# Plasmodium falciparum PF3D7_1327300 Uncharacterized protein

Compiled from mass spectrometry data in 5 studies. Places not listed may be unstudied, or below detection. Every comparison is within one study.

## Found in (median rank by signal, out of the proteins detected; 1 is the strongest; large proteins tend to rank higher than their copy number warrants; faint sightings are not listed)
gametocytes | rank 150 of 3300 (2 studies, 100 to 190)
cultured cells | rank 940 of 3800 (2 studies, 45 to 1800)
stage V gametocytes | rank 1300 of 2300 (1 study)
asexual blood stage (Plasmodium falciparum with Homo sapiens) | rank 3200 of 5900 (1 study)

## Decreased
GD1 knockout vs wild type, day 3, in Plasmodium falciparum gametocytes in cultured human red blood cells: 3x (n=5)
GD1 knockout vs wild type, day 5, in Plasmodium falciparum gametocytes in cultured human red blood cells: 4.1x (n=5)
DPL deletion vs wild type, day 9, in Plasmodium falciparum IGP2 gametocytes in cultured human red blood cells: 1.5x (n=4)